**Ube2j2 (Ubiquitin-conjugating enzyme E2 J2) in Mus musculus**

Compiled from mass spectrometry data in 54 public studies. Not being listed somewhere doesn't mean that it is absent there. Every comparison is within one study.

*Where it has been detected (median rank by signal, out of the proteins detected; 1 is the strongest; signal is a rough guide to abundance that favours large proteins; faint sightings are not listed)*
  oocytes  no. 2100 of 3700 (1 study)
  spinal cord stem cell cultures  no. 3600 of 7700 (1 study)
  colon epithelium (Mus musculus with Citrobacter rodentium)  no. 3600 of 6300 (1 study)
  small intestine epithelium  no. 3200 of 4900 (1 study)
  late 1-cell embryo  no. 3400 of 5200 (2 studies, 3300 to 3500)
  microglia  no. 3800 of 6300 (1 study)
  embryonic stem cells  no. 3500 of 5300 (6 studies, 2500 to 4100)
  embryonic fibroblasts  no. 4200 of 7300 (8 studies, middle half 3800 to 5300)
  Neuro-2a cells  no. 4300 of 7200 (2 studies, 4000 to 4500)
  mini-oocytes  no. 3900 of 6000 (1 study)
  C2C12 cells  no. 4300 of 7200 (1 study)
  bone marrow inflammatory monocytes  no. 4200 of 6700 (1 study)
  intestinal epithelial cells  no. 4600 of 7300 (1 study)
  liver  no. 4700 of 7600 (8 studies, middle half 4300 to 5100)
  hippocampus  no. 4500 of 6700 (2 studies, 4300 to 4600)
  cortex  no. 4500 of 6700 (1 study)
  hippocampal neurons  no. 5200 of 8000 (1 study)
  MIN6 cells  no. 5300 of 8300 (1 study)
  embryo head  no. 5100 of 7400 (1 study)
  BV-2 cells  no. 5600 of 8100 (1 study)
  IMG microglial cells  no. 5700 of 8100 (1 study)
  dorsal root ganglion  no. 5900 of 8800 (2 studies, 5300 to 6500)
  blood progenitor cells  no. 5800 of 8300 (1 study)
  hepatoma cells  no. 5900 of 8600 (1 study)
  kidney glomerulus  no. 6000 of 8800 (1 study)

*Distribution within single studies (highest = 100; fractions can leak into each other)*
  fractions of neural stem cells: nucleus 100, whole 64, cytosol 21

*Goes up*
  activated vs naive, in primary B cells from mouse lymph nodes: 3.5x (n=3)
  LPS and IL-4 (24 h) vs naive, in CD19+ B cells sorted from lymph nodes of adult C57BL/6 mice: 2.9x (n=3)
  anti-IgM + anti-CD40 (40 h) vs naive, in B cells purified from lymph nodes of adult C57BL/6 mice: 2.2x (n=3)
  anti-IgM + anti-CD40 + IL-4 (40 h) vs naive, in B cells purified from lymph nodes of adult C57BL/6 mice: 2.1x (n=3)
  CD3/CD28 activation for 24 h vs non-stimulated, empty vector, in primary CD4+ T cells from mice transduced with an empty vector: 1.7x (n=4)
  CD3/CD28 activation for 48 h vs non-stimulated, empty vector, in primary CD4+ T cells from mice transduced with an empty vector: 1.7x (n=4)
  CD3/CD28 stimulation for 48 h vs not stimulated, Foxk1 knockout, in CD8+ T cells from wild-type mice: 1.7x (n=4)
  wild-type C. rodentium-attached cells (6 dpi) vs uninfected, in EpCAM+ colonic epithelial cells sorted from distal colon of C57BL/6 mice: 2.2x (n=3)
  CRM12 C. rodentium-attached cells (6 dpi) vs uninfected, in EpCAM+ colonic epithelial cells sorted from distal colon of C57BL/6 mice: 2.3x (n=3)
  zygotene vs leptotene spermatocytes, in sorted male germ cells from mouse testis: 1.5x (n=3)

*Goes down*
  200 nM halofuginone (5 h) vs untreated, in eIF2α A/A cells, in mouse embryonic fibroblasts with non-phosphorylatable eIF2α (S51A, A/A): 1.3x (n=2)
  96 h vs 0 h, in mouse embryonic stem cell-derived gastruloids: 1.5x (n=3)
  round spermatids vs late diplotene spermatocytes, in sorted male germ cells from mouse testis: 2.3x (n=3)

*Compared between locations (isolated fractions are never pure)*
  nucleus vs cytosol, in mouse neural stem cells: 4.6x higher (n=4)